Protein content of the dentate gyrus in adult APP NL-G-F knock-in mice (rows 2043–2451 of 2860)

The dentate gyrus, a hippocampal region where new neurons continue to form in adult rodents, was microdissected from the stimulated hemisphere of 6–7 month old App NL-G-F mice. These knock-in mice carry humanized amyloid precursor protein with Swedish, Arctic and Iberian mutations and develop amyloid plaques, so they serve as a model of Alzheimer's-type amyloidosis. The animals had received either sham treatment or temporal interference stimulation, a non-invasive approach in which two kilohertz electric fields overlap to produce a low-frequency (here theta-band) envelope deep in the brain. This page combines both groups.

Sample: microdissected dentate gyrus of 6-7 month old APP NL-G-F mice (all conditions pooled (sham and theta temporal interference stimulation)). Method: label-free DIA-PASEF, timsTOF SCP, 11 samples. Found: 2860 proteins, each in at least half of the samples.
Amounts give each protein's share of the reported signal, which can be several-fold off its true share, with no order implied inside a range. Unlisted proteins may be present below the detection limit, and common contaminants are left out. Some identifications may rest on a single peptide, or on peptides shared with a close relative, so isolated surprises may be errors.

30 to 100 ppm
symbol	description
Ablim1	Actin-binding LIM protein 1
Acot9	Acyl-coenzyme A thioesterase 9, mitochondrial
Adissp	Adipose-secreted signaling protein
Ado	2-aminoethanethiol dioxygenase
Amer2	APC membrane recruitment protein 2
Ap1g1	AP-1 complex subunit gamma-1
Apmap	Adipocyte plasma membrane-associated protein
Arpin	Arpin
Arsa	Arylsulfatase A
Aspa	Aspartoacylase
Aspscr1	Tether containing UBX domain for GLUT4
Bcas3	BCAS3 microtubule associated cell migration factor
Btbd8	BTB/POZ domain-containing protein 8
Ccdc124	Coiled-coil domain-containing protein 124
Cck	Cholecystokinin
Cep170	Centrosomal protein of 170 kDa
Chp1	Calcineurin B homologous protein 1
Clns1a	Methylosome subunit pICln
Clybl	Citramalyl-CoA lyase, mitochondrial
Cnot1	CCR4-NOT transcription complex subunit 1
Cops2	COP9 signalosome complex subunit 2
Copz1	Coatomer subunit zeta-1
Cryab	Alpha-crystallin B chain
Cstf2	Cleavage stimulation factor subunit 2
Cul1	Cullin-1
Dip2b	Disco-interacting protein 2 homolog B
Ermp1	Endoplasmic reticulum metallopeptidase 1
Fkbp1b	Peptidyl-prolyl cis-trans isomerase FKBP1B
Fsd1	Fibronectin type III and SPRY domain-containing protein 1
Gcdh	Glutaryl-CoA dehydrogenase, mitochondrial
Gde1	Glycerophosphodiester phosphodiesterase 1
Gnb5	Guanine nucleotide-binding protein subunit beta-5
Gns	N-acetylglucosamine-6-sulfatase
Gpcpd1	Glycerophosphocholine phosphodiesterase GPCPD1
Gpsm1	G-protein-signaling modulator 1
Gpx4	Phospholipid hydroperoxide glutathione peroxidase GPX4
Grcc10	Protein C10
Grin2a	Glutamate receptor ionotropic, NMDA 2A
Grip1	Glutamate receptor-interacting protein 1
Grm3	Metabotropic glutamate receptor 3
Gucy1b1	Guanylate cyclase soluble subunit beta-1
Hadh	Hydroxyacyl-coenzyme A dehydrogenase, mitochondrial
Homer2	Homer protein homolog 2
Igsf21	Immunoglobulin superfamily member 21
Ilf2	Interleukin enhancer-binding factor 2
Ipo5	Importin-5
Ist1	IST1 homolog
Ksr1	Kinase suppressor of Ras 1
Lama2	Laminin subunit alpha-2
Llgl1	Lethal(2) giant larvae protein homolog 1
Lrrc59	Leucine-rich repeat-containing protein 59
Magi2	Membrane-associated guanylate kinase, WW and PDZ domain-containing protein 2
Mettl26	Methyltransferase-like 26
Mob4	MOB-like protein phocein
Mrpl13	Large ribosomal subunit protein uL13m
Mtor	Serine/threonine-protein kinase mTOR
Mtpn	Myotrophin
Myh14	Myosin-14
Nagk	N-acetyl-D-glucosamine kinase
Ndufa1	NADH dehydrogenase [ubiquinone] 1 alpha subcomplex subunit 1
Nif3l1	NIF3-like protein 1
Nrxn1	Neurexin-1
Ntrk3	NT-3 growth factor receptor
Nudt5	ADP-sugar pyrophosphatase
Nudt9	ADP-ribose pyrophosphatase, mitochondrial
Nup93	Nuclear pore complex protein Nup93
Palmd	Palmdelphin
Pex5	Peroxisomal targeting signal 1 receptor
Pip5k1a	Phosphatidylinositol 4-phosphate 5-kinase type-1 alpha
Plbd2	Putative phospholipase B-like 2
Plxnb2	Plexin-B2
Ppp2r2d	Serine/threonine-protein phosphatase 2A 55 kDa regulatory subunit B delta isoform
Prepl	Prolyl endopeptidase-like
Psmd14	26S proteasome non-ATPase regulatory subunit 14
Ptgr2	Prostaglandin reductase 2
Ptpn23	Tyrosine-protein phosphatase non-receptor type 23
Rabggtb	Geranylgeranyl transferase type-2 subunit beta
Rap1b	Ras-related protein Rap-1b
Rdx	Radixin
Rlbp1	Retinaldehyde-binding protein 1
Rpl39	Large ribosomal subunit protein eL39
Rprd1a	Regulation of nuclear pre-mRNA domain-containing protein 1A
Rrbp1	Ribosome-binding protein 1
RtcA	RNA 3'-terminal phosphate cyclase
Rwdd4	RWD domain-containing protein 4
Sdr9c7	Short-chain dehydrogenase/reductase family 9C member 7
Shroom2	Protein Shroom2
Slc12a9	Solute carrier family 12 member 9
Slc27a1	Long-chain fatty acid transport protein 1
Smpd1	Sphingomyelin phosphodiesterase
Smu1	WD40 repeat-containing protein SMU1
Snap47	Synaptosomal-associated protein 47
Sncg	Gamma-synuclein
Snu13	NHP2-like protein 1
Snx1	Sorting nexin-1
Stard10	START domain-containing protein 10
Stim1	Stromal interaction molecule 1
Stk24/Stk25	Serine/threonine-protein kinase 24
Stk38l	Serine/threonine-protein kinase 38-like
Strbp/Ilf3	Spermatid perinuclear RNA-binding protein
Strip1	Striatin-interacting protein 1
Stum	Protein stum homolog
Sugp2	SURP and G-patch domain-containing protein 2
Tars3	Threonine--tRNA ligase 2, cytoplasmic
Tcerg1	Transcription elongation regulator 1
Timm10b	Mitochondrial import inner membrane translocase subunit Tim10 B
Top1	DNA topoisomerase 1
Top2b	DNA topoisomerase 2-beta
Tpr	Nucleoprotein TPR
U2surp	U2 snRNP-associated SURP motif-containing protein
Uba3	NEDD8-activating enzyme E1 catalytic subunit
Unc13a	Protein unc-13 homolog A
Vps13a	Intermembrane lipid transfer protein VPS13A
Vwa5a	von Willebrand factor A domain-containing protein 5A
Wdr77	Methylosome protein WDR77
Xpo1	Exportin-1
Ylpm1	YLP motif-containing protein 1

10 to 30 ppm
gene	name
Aarsd1	Alanyl-tRNA editing protein Aarsd1
Abcb7	Iron-sulfur clusters transporter ABCB7, mitochondrial
Abcb8	Mitochondrial potassium channel ATP-binding subunit
Abcf2	ATP-binding cassette sub-family F member 2
Abhd10	Palmitoyl-protein thioesterase ABHD10, mitochondrial
Abhd12	Lysophosphatidylserine lipase ABHD12
Abhd16a	Phosphatidylserine lipase ABHD16A
Abhd6	Monoacylglycerol lipase ABHD6
Acadvl	Very long-chain specific acyl-CoA dehydrogenase, mitochondrial
Acap2	Arf-GAP with coiled-coil, ANK repeat and PH domain-containing protein 2
Acot4	Peroxisomal succinyl-coenzyme A thioesterase
Adgrb2	Adhesion G protein-coupled receptor B2
Adprh	ADP-ribosylhydrolase ARH1
Adprs	ADP-ribosylhydrolase ARH3
Adss1/Adss2	Adenylosuccinate synthetase isozyme 1
Agk	Acylglycerol kinase, mitochondrial
Akt1s1	Proline-rich AKT1 substrate 1
Aldh1b1	Aldehyde dehydrogenase X, mitochondrial
Aloxe3	Hydroperoxide isomerase ALOXE3
Ankfy1	Rabankyrin-5
Aprt	Adenine phosphoribosyltransferase
Arcn1	Coatomer subunit delta
Arf4/Arf5	ADP-ribosylation factor 4
Arfgef3	Brefeldin A-inhibited guanine nucleotide-exchange protein 3
Arhgap21	Rho GTPase-activating protein 21
Arhgap23	Rho GTPase-activating protein 23
Asap1	Arf-GAP with SH3 domain, ANK repeat and PH domain-containing protein 1
Astn1	Astrotactin-1
Atcay	Caytaxin
Atg3	Ubiquitin-like-conjugating enzyme ATG3
Atl1	Atlastin-1
Atpaf1	ATP synthase mitochondrial F1 complex assembly factor 1
Atxn10	Ataxin-10
Bcam	Basal cell adhesion molecule
Bcar1	Breast cancer anti-estrogen resistance protein 1
Bcl2l13	Bcl-2-like protein 13
Brsk2	Serine/threonine-protein kinase BRSK2
Btf3	Transcription factor BTF3
Bub3	Mitotic checkpoint protein BUB3
Ca4	Carbonic anhydrase 4
Cacna1c	Voltage-dependent L-type calcium channel subunit alpha-1C
Cacna2d3	Voltage-dependent calcium channel subunit alpha-2/delta-3
Cad	Multifunctional protein CAD
Cask	Peripheral plasma membrane protein CASK
Cbx5	Chromobox protein homolog 5
Cc2d1a	Coiled-coil and C2 domain-containing protein 1A
Ccny	Cyclin-Y
Cd2bp2	CD2 antigen cytoplasmic tail-binding protein 2
Cdc42bpb	Serine/threonine-protein kinase MRCK beta
Cdh10	Cadherin-10
Cdkl5	Cyclin-dependent kinase-like 5
Cherp	Calcium homeostasis endoplasmic reticulum protein
Chmp2b	Charged multivesicular body protein 2b
Clint1	Clathrin interactor 1
Clvs1	Clavesin-1
Cmas	N-acylneuraminate cytidylyltransferase
Cog7	Conserved oligomeric Golgi complex subunit 7
Commd9	COMM domain-containing protein 9
Copg1	Coatomer subunit gamma-1
Coq3	Ubiquinone biosynthesis O-methyltransferase, mitochondrial
Coq9	Ubiquinone biosynthesis protein COQ9, mitochondrial
Crip2	Cysteine-rich protein 2
Crocc	Rootletin
Csnk1d/Csnk1e	Casein kinase I isoform delta
Cstb	Cystatin-B
Ctsa	Lysosomal protective protein
Ctss	Cathepsin S
Cul3	Cullin-3
Cyb5a	Cytochrome b5
Dad1	Dolichyl-diphosphooligosaccharide--protein glycosyltransferase subunit DAD1
Dcaf7	DDB1- and CUL4-associated factor 7
Dctn4	Dynactin subunit 4
Dcun1d1	DCN1-like protein 1
Dcx/Dclk1	Neuronal migration protein doublecortin
Ddhd2	Triacylglycerol hydrolase DDHD2
Dgkb	Diacylglycerol kinase beta
Diras1	GTP-binding protein Di-Ras1
Dkk3	Dickkopf-related protein 3
Dnajb11	DnaJ homolog subfamily B member 11
Dnajb5	DnaJ homolog subfamily B member 5
Dock10	Dedicator of cytokinesis protein 10
Drg1	Developmentally-regulated GTP-binding protein 1
Dync1i2	Cytoplasmic dynein 1 intermediate chain 2
Edf1	Endothelial differentiation-related factor 1
Efl1	Elongation factor-like GTPase 1
Ehd4/Ehd3	EH domain-containing protein 4
Eif1a/Eif1ax	Eukaryotic translation initiation factor 1A
Eif2b5	Translation initiation factor eIF2B subunit epsilon
Eif2s2	Eukaryotic translation initiation factor 2 subunit 2
Eif3h	Eukaryotic translation initiation factor 3 subunit H
Eif4e	Eukaryotic translation initiation factor 4E
Elp1	Elongator complex protein 1
Elp2	Elongator complex protein 2
Emc2	ER membrane protein complex subunit 2
Eml2	Echinoderm microtubule-associated protein-like 2
Enah	Protein enabled homolog
Enoph1	Enolase-phosphatase E1
Eri3	ERI1 exoribonuclease 3
Exoc2	Exocyst complex component 2
Exoc3	Exocyst complex component 3
Exoc6b	Exocyst complex component 6B
Exoc7	Exocyst complex component 7
Fam13c	Protein FAM13C
Fam169a	Soluble lamin-associated protein of 75 kDa
Fcsk	L-fucose kinase
Fermt2	Fermitin family homolog 2
Fis1	Mitochondrial fission 1 protein
Fkbp8	Peptidyl-prolyl cis-trans isomerase FKBP8
Fmnl1	Formin-like protein 1
Fnta	Protein farnesyltransferase/geranylgeranyltransferase type-1 subunit alpha
Fxr2	RNA-binding protein FXR2
Gapdhs	Glyceraldehyde-3-phosphate dehydrogenase, testis-specific
Gfod1	Glucose-fructose oxidoreductase domain-containing protein 1
Gprc5b	G-protein coupled receptor family C group 5 member B
Gps1	COP9 signalosome complex subunit 1
Gria3	Glutamate receptor 3
Grm1	Metabotropic glutamate receptor 1
Grn	Progranulin
Grpel1	GrpE protein homolog 1, mitochondrial
Gtf2i	General transcription factor II-I
Habp4	Intracellular hyaluronan-binding protein 4
Hadha	Trifunctional enzyme subunit alpha, mitochondrial
Hdlbp	Vigilin
Hectd1	E3 ubiquitin-protein ligase HECTD1
Hexa	Beta-hexosaminidase subunit alpha
Hibadh	3-hydroxyisobutyrate dehydrogenase, mitochondrial
Hmgcs1	Hydroxymethylglutaryl-CoA synthase, cytoplasmic
Htatsf1	17S U2 SnRNP complex component HTATSF1
Htra2	Serine protease HTRA2, mitochondrial
Iba57	Iron-sulfur cluster assembly factor IBA57, mitochondrial
Ids	Iduronate 2-sulfatase
Igbp1	Immunoglobulin-binding protein 1
Inf2	Inverted formin-2
Itgb2	Integrin beta-2
Itgb8	Integrin beta-8
Itpr1	Inositol 1,4,5-trisphosphate-gated calcium channel ITPR1
Jph1	Junctophilin-1
Kalrn	Kalirin
Kcnd2	A-type voltage-gated potassium channel KCND2
Kif16b	Kinesin-like protein KIF16B
Kifap3	Kinesin-associated protein 3
Krt7/Krt71	Keratin, type II cytoskeletal 7
Ktn1	Kinectin
Lama5	Laminin subunit alpha-5
Larp1	La-related protein 1
Limch1	LIM and calponin homology domains-containing protein 1
Lrpprc	Leucine-rich PPR motif-containing protein, mitochondrial
Lrrc20	Leucine-rich repeat-containing protein 20
Lrrc8a	Volume-regulated anion channel subunit LRRC8A
Lsm2	U6 snRNA-associated Sm-like protein LSm2
Lysmd1	LysM and putative peptidoglycan-binding domain-containing protein 1
Lysmd2	LysM and putative peptidoglycan-binding domain-containing protein 2
Macrod1	ADP-ribose glycohydrolase MACROD1
Magoh/Magohb	Protein mago nashi homolog
Map2k6	Dual specificity mitogen-activated protein kinase kinase 6
Map7d2	MAP7 domain-containing protein 2
Mapk14/Mapk10/Mapk8/…	Mitogen-activated protein kinase 14
Mark2	Serine/threonine-protein kinase MARK2
Mast3	Microtubule-associated serine/threonine-protein kinase 3
Mccc2	Methylcrotonoyl-CoA carboxylase beta chain, mitochondrial
Memo1	Protein MEMO1
Metap2	Methionine aminopeptidase 2
Mmut	Methylmalonyl-CoA mutase, mitochondrial
Mpo	Myeloperoxidase
Mri1	Methylthioribose-1-phosphate isomerase
Mrpl21	Large ribosomal subunit protein bL21m
Mrps6	Small ribosomal subunit protein bS6m
Mtmr1	Phosphatidylinositol-3-phosphate phosphatase MTMR1
Naa15	N-alpha-acetyltransferase 15, NatA auxiliary subunit
Ncoa5	Nuclear receptor coactivator 5
Ndufaf2	NADH dehydrogenase [ubiquinone] 1 alpha subcomplex assembly factor 2
Nell2	Protein kinase C-binding protein NELL2
Ngef	Ephexin-1
Nlgn4l	Neuroligin 4-like
Nop58	Nucleolar protein 58
Nrxn2	Neurexin-2
Nudt10/Nudt11	Diphosphoinositol polyphosphate phosphohydrolase 3-alpha
Ociad1	OCIA domain-containing protein 1
Osbpl1a	Oxysterol-binding protein-related protein 1
Osbpl8	Oxysterol-binding protein-related protein 8
Otud6b	Deubiquitinase OTUD6B
Oxsr1	Serine/threonine-protein kinase OSR1
Paip1	Polyadenylate-binding protein-interacting protein 1
Pak2	Serine/threonine-protein kinase PAK 2
Pck2	Phosphoenolpyruvate carboxykinase [GTP], mitochondrial
Pcsk2	Neuroendocrine convertase 2
Pcyox1	Prenylcysteine oxidase 1
Pcyt1a/Pcyt1b	Choline-phosphate cytidylyltransferase A
Pde1a	Dual specificity calcium/calmodulin-dependent 3',5'-cyclic nucleotide phosphodiesterase 1A
Pdp1	[Pyruvate dehydrogenase [acetyl-transferring]]-phosphatase 1, mitochondrial
Pdpk1	3-phosphoinositide-dependent protein kinase 1
Pgm3	Phosphoacetylglucosamine mutase
Phaf1	Phagosome assembly factor 1
Picalm	Phosphatidylinositol-binding clathrin assembly protein
Plcd1	1-phosphatidylinositol 4,5-bisphosphate phosphodiesterase delta-1
Plch2	1-phosphatidylinositol 4,5-bisphosphate phosphodiesterase eta-2
Plcl2	Inactive phospholipase C-like protein 2
Plekhg5	Pleckstrin homology domain-containing family G member 5
Plxnd1	Plexin-D1
Pmpca	Mitochondrial-processing peptidase subunit alpha
Poldip3	Polymerase delta-interacting protein 3
Ppa2	Inorganic pyrophosphatase 2, mitochondrial
Ppm1b	Protein phosphatase 1B
Ppm1g	Protein phosphatase 1G
Ppp1cc	Serine/threonine-protein phosphatase PP1-gamma catalytic subunit
Ppp1r12c	Protein phosphatase 1 regulatory subunit 12C
Ppp1r1b	Protein phosphatase 1 regulatory subunit 1B
Ppp2r5c	Serine/threonine-protein phosphatase 2A 56 kDa regulatory subunit gamma isoform
Ppp6r2	Serine/threonine-protein phosphatase 6 regulatory subunit 2
Prpf6	Pre-mRNA-processing factor 6
Prune1	Exopolyphosphatase PRUNE1
Prune2	Protein prune homolog 2
Psme1	Proteasome activator complex subunit 1
Psmf1	Proteasome inhibitor PI31 subunit
Ptprn	Receptor-type tyrosine-protein phosphatase-like N
Puf60	Poly(U)-binding-splicing factor PUF60
Pum1	Pumilio homolog 1
Q91V76	Ester hydrolase C11orf54 homolog
Rab21	Ras-related protein Rab-21
Rab3b	Ras-related protein Rab-3B
Rab3gap1	Rab3 GTPase-activating protein catalytic subunit
Rab3gap2	Rab3 GTPase-activating protein non-catalytic subunit
Rab4a/Rab4b	Ras-related protein Rab-4A
Rab4b	Ras-related protein Rab-4B
Ranbp3	Ran-binding protein 3
Rap2a	Ras-related protein Rap-2a
Rcc1	Regulator of chromosome condensation
Rgs14	Regulator of G-protein signaling 14
Ric8a	Chaperone Ric-8A
Rmdn3	Regulator of microtubule dynamics protein 3
Rnf11	RING finger protein 11
Rnf214	RING finger protein 214
Rpl32	Large ribosomal subunit protein eL32
Sarm1	NAD(+) hydrolase SARM1
Sec16a	Protein transport protein Sec16A
Selenom	Selenoprotein M
Sf3b1	Splicing factor 3B subunit 1
Sh2b1	SH2B adapter protein 1
Sh3kbp1	SH3 domain-containing kinase-binding protein 1
Slc30a3	Probable proton-coupled zinc antiporter SLC30A3
Slc44a2	Choline transporter-like protein 2
Slc4a7	Sodium bicarbonate cotransporter 3
Slc7a14	Solute carrier family 7 member 14
Slc7a5	Large neutral amino acids transporter small subunit 1
Slmap	Sarcolemmal membrane-associated protein
Smc1a	Structural maintenance of chromosomes protein 1A
Sms	Spermine synthase
Snw1	SNW domain-containing protein 1
Snx3	Sorting nexin-3
Snx30	Sorting nexin-30
Srp54	Signal recognition particle subunit SRP54
Srpk2	SRSF protein kinase 2
Ssrp1	FACT complex subunit SSRP1
Stag1	Cohesin subunit SA-1
Stoml2	Stomatin-like protein 2, mitochondrial
Stx16	Syntaxin-16
Stx8	Syntaxin-8
Stxbp5l	Syntaxin-binding protein 5-like
Suclg2	Succinate--CoA ligase [GDP-forming] subunit beta, mitochondrial
Sugt1	Protein SGT1 homolog
Synj2bp	Synaptojanin-2-binding protein
Tanc1	Protein TANC1
Tanc2	Protein TANC2
Tecpr1	Tectonin beta-propeller repeat-containing protein 1
Tfrc	Transferrin receptor protein 1
Them4	Acyl-coenzyme A thioesterase THEM4
Tinagl1	Tubulointerstitial nephritis antigen-like
Tjp2	Tight junction protein 2
Tmem65	Transmembrane protein 65
Tmsb10	Thymosin beta-10
Tmx2	Thioredoxin-related transmembrane protein 2
Tp53bp1	TP53-binding protein 1
Tpd52	Tumor protein D52
Trnt1	CCA tRNA nucleotidyltransferase 1, mitochondrial
Tsc22d4	TSC22 domain family protein 4
Ttr	Transthyretin
Txndc12	Thioredoxin domain-containing protein 12
Uba5	Ubiquitin-like modifier-activating enzyme 5
Ube2e1/Ube2e3/Ube2e2	Ubiquitin-conjugating enzyme E2 E1
Ube2k	Ubiquitin-conjugating enzyme E2 K
Uggt1	UDP-glucose:glycoprotein glucosyltransferase 1
Unc80	Protein unc-80 homolog
Uqcr10	Cytochrome b-c1 complex subunit 9
Usp47	Ubiquitin carboxyl-terminal hydrolase 47
Usp9x	Ubiquitin carboxyl-terminal hydrolase 9X
Vps8	Vacuolar protein sorting-associated protein 8 homolog
Wipi2	WD repeat domain phosphoinositide-interacting protein 2
Wnk2	Serine/threonine-protein kinase WNK2
Xpo7	Exportin-7
Zc3h15	Zinc finger CCCH domain-containing protein 15
Zdhhc5	Palmitoyltransferase ZDHHC5
Zpr1	Zinc finger protein ZPR1